RPL14 – 60S ribosomal protein L14, Felis catus

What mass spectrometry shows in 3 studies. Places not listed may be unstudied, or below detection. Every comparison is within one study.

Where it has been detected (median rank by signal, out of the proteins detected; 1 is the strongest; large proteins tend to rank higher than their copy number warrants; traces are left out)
* connective tissue	#280 of 1800 (1 study)
* oocytes	#520 of 3200 (1 study)
* adipose tissue	#190 of 350 (1 study)
* blood serum	#460 of 1600 (1 study)
* skeletal muscle	#720 of 2100 (1 study)